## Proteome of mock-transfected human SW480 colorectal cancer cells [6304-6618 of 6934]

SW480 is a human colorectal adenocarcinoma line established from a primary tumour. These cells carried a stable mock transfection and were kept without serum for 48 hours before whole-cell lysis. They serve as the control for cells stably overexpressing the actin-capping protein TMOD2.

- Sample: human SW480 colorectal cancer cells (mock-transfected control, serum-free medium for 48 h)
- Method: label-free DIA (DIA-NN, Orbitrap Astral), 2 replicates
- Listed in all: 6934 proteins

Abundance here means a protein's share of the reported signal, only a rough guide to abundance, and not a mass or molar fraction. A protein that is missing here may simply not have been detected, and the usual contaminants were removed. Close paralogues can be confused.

gene name	protein	amount (ppm)	detected in
TRIM7	E3 ubiquitin-protein ligase TRIM7	5.2	2/2
STEAP1	STEAP1 protein	5.2	1/2
SLC26A6	Solute carrier family 26 member 6	5.2	1/2
ZFAND5	AN1-type zinc finger protein 5	5.2	2/2
TRAIP	E3 ubiquitin-protein ligase TRAIP	5.2	2/2
CRABP1	Cellular retinoic acid-binding protein 1	5.2	2/2
MTFR1	Mitochondrial fission regulator 1	5.2	2/2
AP1AR	AP-1 complex-associated regulatory protein	5.1	2/2
NDFIP2	NEDD4 family-interacting protein 2	5.1	2/2
SPON1	Spondin-1	5.1	2/2
FAM117B	Protein FAM117B	5.1	2/2
GEN1	Flap endonuclease GEN homolog 1	5.1	2/2
PTPRZ1	Receptor-type tyrosine-protein phosphatase zeta	5.1	2/2
C15orf39	Uncharacterized protein C15orf39	5.1	2/2
MICA	MHC class I polypeptide-related sequence A	5.1	2/2
TIGAR	Fructose-2,6-bisphosphatase TIGAR	5.1	2/2
LCMT2	tRNA wybutosine-synthesizing protein 4	5.1	2/2
C6orf132	Uncharacterized protein C6orf132	5.1	2/2
ALKBH8	tRNA (carboxymethyluridine(34)-5-O)-methyltransferase ALKBH8	5.1	2/2
ZYG11B	Protein zyg-11 homolog B	5.1	2/2
SPRED1	Sprouty-related, EVH1 domain-containing protein 1	5.1	2/2
TUBD1	Tubulin delta chain	5.1	2/2
PIGG	GPI ethanolamine phosphate transferase 2, catalytic subunit	5.1	2/2
TESC	Calcineurin B homologous protein 3	5	2/2
WDR53	WD repeat-containing protein 53	5	2/2
NECTIN1	Nectin-1	5	2/2
RFWD3	E3 ubiquitin-protein ligase RFWD3	5	2/2
KDM4B	Lysine-specific demethylase 4B	5	2/2
TRAF3IP1	TRAF3-interacting protein 1	5	2/2
PALLD	Palladin	5	2/2
ADCK1	AarF domain-containing protein kinase 1	5	2/2
MAP3K6	Mitogen-activated protein kinase kinase kinase 6	5	2/2
MTFR2	Mitochondrial fission regulator 2	5	2/2
TNFAIP8	Tumor necrosis factor alpha-induced protein 8	5	2/2
RAB3IP	Rab-3A-interacting protein	5	2/2
FBXO30	F-box only protein 30	5	2/2
CCNF	Cyclin-F	5	1/2
PCBP4	Poly(rC)-binding protein 4	5	2/2
NT5C3B	7-methylguanosine phosphate-specific 5'-nucleotidase	5	2/2
SLC25A28	Mitoferrin-2	4.9	2/2
TBC1D10A	TBC1 domain family member 10A	4.9	2/2
C1GALT1	Glycoprotein-N-acetylgalactosamine 3-beta-galactosyltransferase 1	4.9	1/2
BRMS1	Breast cancer metastasis-suppressor 1	4.9	2/2
RLIG1	RNA ligase 1	4.9	2/2
TMEM167B	Protein kish-B	4.9	2/2
MVP	Major vault protein	4.9	1/2
RNPC3	RNA-binding region-containing protein 3	4.9	2/2
LGALS7	Galectin-7	4.9	1/2
NFIX	Nuclear factor 1 X-type	4.9	2/2
SENP5	Sentrin-specific protease 5	4.9	2/2
USP54	Ubiquitin carboxyl-terminal hydrolase 54	4.9	2/2
ASCL2	Achaete-scute homolog 2	4.9	2/2
KMT2C	Histone-lysine N-methyltransferase 2C	4.9	2/2
APPBP2	Amyloid protein-binding protein 2	4.9	2/2
TGFBR2	TGF-beta receptor type-2	4.9	2/2
MNX1	Motor neuron and pancreas homeobox protein 1	4.8	2/2
KIF13A	Kinesin-like protein KIF13A	4.8	2/2
TRAFD1	TRAF-type zinc finger domain-containing protein 1	4.8	2/2
NPAT	Protein NPAT	4.8	2/2
PORCN	Protein-serine O-palmitoleoyltransferase porcupine	4.8	2/2
BRD1	Bromodomain-containing protein 1	4.8	1/2
USP9Y	Ubiquitin carboxyl-terminal hydrolase 9Y	4.8	1/2
CKMT2	Creatine kinase S-type, mitochondrial	4.8	2/2
PDE3B	cGMP-inhibited 3',5'-cyclic phosphodiesterase 3B	4.8	2/2
KCTD15	BTB/POZ domain-containing protein KCTD15	4.8	2/2
BRD9	Bromodomain-containing protein 9	4.8	1/2
ARHGAP23	Rho GTPase-activating protein 23	4.8	2/2
AMACR	Alpha-methylacyl-CoA racemase	4.8	2/2
MCM8	DNA helicase MCM8	4.8	2/2
NCOA3	Nuclear receptor coactivator 3	4.8	2/2
CAMK4	Calcium/calmodulin-dependent protein kinase type IV	4.8	2/2
TNK2	Activated CDC42 kinase 1	4.7	2/2
C6orf120	UPF0669 protein C6orf120	4.7	1/2
DES	Desmin	4.7	1/2
R3HDM1	R3H domain-containing protein 1	4.7	2/2
SIMC1	SUMO-interacting motif-containing protein 1	4.7	1/2
VWA2	von Willebrand factor A domain-containing protein 2	4.7	2/2
CHPF2	Chondroitin sulfate glucuronyltransferase	4.7	2/2
GDF15	Growth/differentiation factor 15	4.7	1/2
ACVR1	Activin receptor type-1	4.7	2/2
GEMIN8	Gem-associated protein 8	4.6	2/2
CA2	Carbonic anhydrase 2	4.6	2/2
TCF12	Transcription factor 12	4.6	2/2
CABLES1	CDK5 and ABL1 enzyme substrate 1	4.6	2/2
POF1B	Protein POF1B	4.6	1/2
CISD3	CDGSH iron-sulfur domain-containing protein 3, mitochondrial	4.6	2/2
CRELD1	Protein disulfide isomerase CRELD1	4.6	2/2
ZFYVE9	Zinc finger FYVE domain-containing protein 9	4.6	2/2
CREG1	Protein CREG1	4.6	2/2
DEPDC1B	DEP domain-containing protein 1B	4.6	2/2
SNAPC3	snRNA-activating protein complex subunit 3	4.6	2/2
LACTB	Serine beta-lactamase-like protein LACTB, mitochondrial	4.6	1/2
AMOTL2	Angiomotin-like protein 2	4.6	1/2
DNAAF2	Protein kintoun	4.6	2/2
WDR37	WD repeat-containing protein 37	4.6	2/2
KDM4A	Lysine-specific demethylase 4A	4.6	2/2
ZC3H11B	Zinc finger CCCH domain-containing protein 11B	4.5	2/2
FANCA	Fanconi anemia group A protein	4.5	2/2
PRR14L	Protein PRR14L	4.5	2/2
AJUBA	LIM domain-containing protein ajuba	4.5	2/2
R3HCC1L	Coiled-coil domain-containing protein R3HCC1L	4.5	2/2
FAAH	Fatty-acid amide hydrolase 1	4.5	2/2
PANK3	Pantothenate kinase 3	4.5	2/2
CPVL	Probable serine carboxypeptidase CPVL	4.5	2/2
RXYLT1	Ribitol-5-phosphate xylosyltransferase 1	4.5	1/2
UNC13B	Protein unc-13 homolog B	4.5	2/2
WDR24	GATOR2 complex protein WDR24	4.5	2/2
CAMKK1	Calcium/calmodulin-dependent protein kinase kinase 1	4.5	1/2
SLC25A16	Solute carrier family 25 member 16	4.5	2/2
CEP192	Centrosomal protein of 192 kDa	4.5	2/2
TNRC18	Trinucleotide repeat-containing gene 18 protein	4.5	2/2
INSIG2	Insulin-induced gene 2 protein	4.5	2/2
TTC39B	Tetratricopeptide repeat protein 39B	4.5	1/2
LMTK2	Serine/threonine-protein kinase LMTK2	4.5	2/2
HPS1	BLOC-3 complex member HPS1	4.5	1/2
THEMIS2	Protein THEMIS2	4.4	2/2
ZMYM1	Zinc finger MYM-type protein 1	4.4	2/2
KLHL12	Kelch-like protein 12	4.4	1/2
FAM8A1	Protein FAM8A1	4.4	2/2
ALG6	Dolichyl pyrophosphate Man9GlcNAc2 alpha-1,3-glucosyltransferase	4.4	2/2
GALNT4	Polypeptide N-acetylgalactosaminyltransferase 4	4.4	2/2
CARD11	Caspase recruitment domain-containing protein 11	4.4	2/2
ALOX5	Polyunsaturated fatty acid 5-lipoxygenase	4.4	1/2
BCAS3	BCAS3 microtubule associated cell migration factor	4.4	2/2
GINS3	DNA replication complex GINS protein PSF3	4.4	2/2
HSPBAP1	HSPB1-associated protein 1	4.4	2/2
HINT3	Adenosine 5'-monophosphoramidase HINT3	4.4	1/2
SELENOH	Selenoprotein H	4.4	2/2
BRIP1	Fanconi anemia group J protein	4.4	2/2
MBNL2	Muscleblind-like protein 2	4.3	2/2
TBL1X	F-box-like/WD repeat-containing protein TBL1X	4.3	2/2
MTMR3	Phosphatidylinositol-3,5-bisphosphate 3-phosphatase MTMR3	4.3	2/2
FAM204A	Protein FAM204A	4.3	2/2
CSMD1	CUB and sushi domain-containing protein 1	4.3	1/2
RGS3	Regulator of G-protein signaling 3	4.3	2/2
ARHGAP21	Rho GTPase-activating protein 21	4.3	1/2
CMIP	C-Maf-inducing protein	4.3	2/2
GPATCH2	G patch domain-containing protein 2	4.3	2/2
NFYC	Nuclear transcription factor Y subunit gamma	4.3	2/2
BEND3	BEN domain-containing protein 3	4.2	2/2
VPS26B	Vacuolar protein sorting-associated protein 26B	4.2	2/2
TCTN3	Tectonic-3	4.2	1/2
LCK	Tyrosine-protein kinase Lck	4.2	2/2
SAMD8	Sphingomyelin synthase-related protein 1	4.2	1/2
EXTL2	Exostosin-like 2	4.2	1/2
SMYD4	Protein-lysine N-methyltransferase SMYD4	4.2	2/2
PPM1F	Protein phosphatase 1F	4.2	2/2
DEPTOR	DEP domain-containing mTOR-interacting protein	4.2	2/2
ZBTB4	Zinc finger and BTB domain-containing protein 4	4.2	2/2
BORCS5	BLOC-1-related complex subunit 5	4.2	1/2
PPP1R16A	Protein phosphatase 1 regulatory subunit 16A	4.2	1/2
PTOV1	Prostate tumor-overexpressed gene 1 protein	4.2	2/2
ANK3	Ankyrin-3	4.2	1/2
DNAJC6	Auxilin	4.2	2/2
SNX14	Sorting nexin-14	4.2	2/2
PPP2R3B	Serine/threonine-protein phosphatase 2A regulatory subunit B'' subunit beta	4.2	2/2
PHF19	PHD finger protein 19	4.2	2/2
ELAVL2	ELAV-like protein 2	4.2	1/2
METTL26	Methyltransferase-like 26	4.2	1/2
USP42	Ubiquitin carboxyl-terminal hydrolase 42	4.2	2/2
CA12	Carbonic anhydrase 12	4.2	1/2
EXO1	Exonuclease 1	4.1	2/2
IRF6	Interferon regulatory factor 6	4.1	2/2
RAD17	Cell cycle checkpoint protein RAD17	4.1	2/2
MSANTD4	Myb/SANT-like DNA-binding domain-containing protein 4	4.1	2/2
HEXIM2	Protein HEXIM2	4.1	2/2
RBSN	Rabenosyn-5	4.1	2/2
NELL2	Protein kinase C-binding protein NELL2	4.1	1/2
RNF10	E3 ubiquitin-protein ligase RNF10	4.1	2/2
LY75	Lymphocyte antigen 75	4.1	1/2
FBXL19	F-box/LRR-repeat protein 19	4.1	2/2
SBF2	Myotubularin-related protein 13	4.1	2/2
SYTL1	Synaptotagmin-like protein 1	4.1	2/2
RNLS	Renalase	4.1	2/2
MAPDA	N6-Methyl-AMP deaminase	4.1	2/2
RGS14	Regulator of G-protein signaling 14	4.1	2/2
ZFAND6	AN1-type zinc finger protein 6	4.1	1/2
TTC12	Tetratricopeptide repeat protein 12	4	2/2
RFXAP	Regulatory factor X-associated protein	4	2/2
ZBTB44	Zinc finger and BTB domain-containing protein 44	4	2/2
VPS13B	Intermembrane lipid transfer protein VPS13B	4	1/2
PRMT6	Protein arginine N-methyltransferase 6	4	2/2
ZBED5	Zinc finger BED domain-containing protein 5	4	2/2
DEPDC5	GATOR1 complex protein DEPDC5	4	2/2
MACROH2A2	Core histone macro-H2A.2	4	2/2
AP5M1	AP-5 complex subunit mu-1	4	2/2
AKAP11	A-kinase anchor protein 11	4	1/2
SUCO	SUN domain-containing ossification factor	4	1/2
TEP1	Telomerase protein component 1	4	1/2
CTBS	Di-N-acetylchitobiase	4	2/2
RSPRY1	RING finger and SPRY domain-containing protein 1	3.9	2/2
TMEM50A	Transmembrane protein 50A	3.9	2/2
STK35	Serine/threonine-protein kinase 35	3.9	2/2
ZNF800	Zinc finger protein 800	3.9	1/2
ARL14EP	ARL14 effector protein	3.9	2/2
COX18	Cytochrome c oxidase assembly protein COX18, mitochondrial	3.9	1/2
C3orf38	Uncharacterized protein C3orf38	3.9	2/2
EPC2	Enhancer of polycomb homolog 2	3.9	1/2
JMJD8	JmjC domain-containing protein 8	3.9	1/2
VPS37B	Vacuolar protein sorting-associated protein 37B	3.9	2/2
KIAA0753	Protein moonraker	3.9	1/2
WDFY3	WD repeat and FYVE domain-containing protein 3	3.9	2/2
ENTPD2	Ectonucleoside triphosphate diphosphohydrolase 2	3.9	1/2
CDCA7	Cell division cycle-associated protein 7	3.9	2/2
SARDH	Sarcosine dehydrogenase, mitochondrial	3.9	2/2
DHDDS	Dehydrodolichyl diphosphate synthase complex subunit DHDDS	3.9	2/2
ZNF48	Zinc finger protein 48	3.8	2/2
ITGA7	Integrin alpha-7	3.8	2/2
LPIN1	Phosphatidate phosphatase LPIN1	3.8	1/2
CAPN5	Calpain-5	3.8	1/2
SELENBP1	Methanethiol oxidase	3.8	1/2
KLHL18	Kelch-like protein 18	3.8	2/2
FECH	Ferrochelatase, mitochondrial	3.8	2/2
ICE1	Little elongation complex subunit 1	3.8	1/2
ACD	Adrenocortical dysplasia protein homolog	3.8	1/2
MAP3K21	Mitogen-activated protein kinase kinase kinase 21	3.8	2/2
CAPN15	Calpain-15	3.7	2/2
TTLL2	Probable tubulin polyglutamylase TTLL2	3.7	1/2
MAP2K5	Dual specificity mitogen-activated protein kinase kinase 5	3.7	1/2
OGFOD3	2-oxoglutarate and iron-dependent oxygenase domain-containing protein 3	3.7	2/2
PDLIM2	PDZ and LIM domain protein 2	3.7	1/2
ZBTB9	Zinc finger and BTB domain-containing protein 9	3.7	2/2
IFT140	Intraflagellar transport protein 140 homolog	3.7	2/2
MAGI3	Membrane-associated guanylate kinase, WW and PDZ domain-containing protein 3	3.7	2/2
RAB27B	Ras-related protein Rab-27B	3.7	1/2
AGR3	Anterior gradient protein 3	3.7	1/2
MOCOS	Molybdenum cofactor sulfurase	3.7	2/2
DYM	Dymeclin	3.6	1/2
TMEM168	Transmembrane protein 168	3.6	1/2
PEX13	Peroxisomal membrane protein PEX13	3.6	2/2
TAPBPL	Tapasin-related protein	3.6	2/2
SLC38A10	Solute carrier family 38 member 10	3.6	2/2
SFR1	Swi5-dependent recombination DNA repair protein 1 homolog	3.6	2/2
LRRC41	Leucine-rich repeat-containing protein 41	3.6	2/2
SNX18	Sorting nexin-18	3.6	1/2
UPF3A	Regulator of nonsense transcripts 3A	3.6	2/2
BCKDK	Branched-chain alpha-ketoacid dehydrogenase kinase	3.6	1/2
KCNN4	Intermediate conductance calcium-activated potassium channel protein 4	3.6	1/2
C18orf21	UPF0711 protein C18orf21	3.5	1/2
SNRK	SNF-related serine/threonine-protein kinase	3.5	2/2
CASP8AP2	CASP8-associated protein 2	3.5	1/2
CDK18	Cyclin-dependent kinase 18	3.5	1/2
MTSS2	Protein MTSS 2	3.5	2/2
TBC1D20	TBC1 domain family member 20	3.5	2/2
MAPK12	Mitogen-activated protein kinase 12	3.5	1/2
CHST13	Carbohydrate sulfotransferase 13	3.5	1/2
FUT11	GDP-fucose protein O-fucosyltransferase 4	3.5	2/2
JUNB	Transcription factor JunB	3.4	2/2
FOXO3	Forkhead box protein O3	3.4	2/2
PACS2	Phosphofurin acidic cluster sorting protein 2	3.4	2/2
RAPGEF2	Rap guanine nucleotide exchange factor 2	3.4	1/2
AFF1	AF4/FMR2 family member 1	3.4	1/2
MAP4K3	Mitogen-activated protein kinase kinase kinase kinase 3	3.4	2/2
SUPT20H	Transcription factor SPT20 homolog	3.4	1/2
PHYKPL	5-phosphohydroxy-L-lysine phospho-lyase	3.4	1/2
DCDC2	Doublecortin domain-containing protein 2	3.4	2/2
RAD9A	Cell cycle checkpoint control protein RAD9A	3.4	2/2
STK17B	Serine/threonine-protein kinase 17B	3.4	1/2
HIVEP2	Transcription factor HIVEP2	3.4	1/2
LZTR1	Leucine-zipper-like transcriptional regulator 1	3.4	2/2
TMEM9	Proton-transporting V-type ATPase complex assembly regulator TMEM9	3.4	2/2
MMACHC	Cyanocobalamin reductase / alkylcobalamin dealkylase	3.4	2/2
MUC5AC	Mucin-5AC	3.3	1/2
SCNM1	Sodium channel modifier 1	3.3	2/2
TAB2	TGF-beta-activated kinase 1 and MAP3K7-binding protein 2	3.3	2/2
VEZT	Vezatin	3.3	2/2
SAMD4A	Protein Smaug homolog 1	3.3	2/2
PPTC7	Protein phosphatase PTC7 homolog	3.3	2/2
GLUL	Glutamine synthetase	3.3	1/2
ARHGEF40	Rho guanine nucleotide exchange factor 40	3.3	1/2
NAGPA	N-acetylglucosamine-1-phosphodiester alpha-N-acetylglucosaminidase	3.3	2/2
TUBE1	Tubulin epsilon chain	3.3	2/2
IGSF3	Immunoglobulin superfamily member 3	3.3	1/2
SLC39A11	Zinc transporter ZIP11	3.3	1/2
NCOA1	Nuclear receptor coactivator 1	3.3	2/2
COL14A1	Collagen alpha-1(XIV) chain	3.3	1/2
KLHL20	Kelch-like protein 20	3.3	2/2
MAP2K4	Dual specificity mitogen-activated protein kinase kinase 4	3.2	1/2
TRMT2B	tRNA (uracil-5-)-methyltransferase homolog B	3.2	2/2
WHAMM	WASP homolog-associated protein with actin, membranes and microtubules	3.2	2/2
STX1A	Syntaxin-1A	3.2	2/2
FAM171A1	Protein FAM171A1	3.2	2/2
KIRREL1	Kin of IRRE-like protein 1	3.2	2/2
MYSM1	Deubiquitinase MYSM1	3.2	1/2
PODXL2	Podocalyxin-like protein 2	3.2	1/2
MAP3K5	Mitogen-activated protein kinase kinase kinase 5	3.2	1/2
ZNF131	Zinc finger protein 131	3.2	2/2
SUMF1	Formylglycine-generating enzyme	3.2	2/2
PIGA	Phosphatidylinositol N-acetylglucosaminyltransferase subunit A	3.2	1/2
CACUL1	CDK2-associated and cullin domain-containing protein 1	3.2	2/2
TBC1D12	TBC1 domain family member 12	3.2	1/2
BRPF3	Bromodomain and PHD finger-containing protein 3	3.2	1/2
SGK3	Serine/threonine-protein kinase Sgk3	3.1	1/2
TRIM38	E3 ubiquitin-protein ligase TRIM38	3.1	1/2
SGPP2	Sphingosine-1-phosphate phosphatase 2	3.1	1/2
FBXO5	F-box only protein 5	3.1	2/2
MAP3K7	Mitogen-activated protein kinase kinase kinase 7	3.1	2/2
IFNGR1	Interferon gamma receptor 1	3.1	1/2
FBP1	Fructose-1,6-bisphosphatase 1	3.1	1/2
WWP1	NEDD4-like E3 ubiquitin-protein ligase WWP1	3.1	2/2
DNMT3A	DNA (cytosine-5)-methyltransferase 3A	3.1	1/2
PIP4P1	Type 1 phosphatidylinositol 4,5-bisphosphate 4-phosphatase	3.1	1/2
KLHL26	Kelch-like protein 26	3.1	1/2
NEU3	Sialidase-3	3	2/2
ZSCAN25	Zinc finger and SCAN domain-containing protein 25	3	2/2
APC	Adenomatous polyposis coli protein	3	2/2
GFER	FAD-linked sulfhydryl oxidase ALR	3	2/2
MICALL1	MICAL-like protein 1	3	1/2
GORAB	RAB6-interacting golgin	3	1/2
TENM3	Teneurin-3	3	1/2
CCN1	CCN family member 1	3	2/2
ZFP1	Zinc finger protein 1 homolog	3	1/2
ERRFI1	ERBB receptor feedback inhibitor 1	3	2/2
VHL	von Hippel-Lindau disease tumor suppressor	3	1/2
XPA	DNA repair protein complementing XP-A cells	3	1/2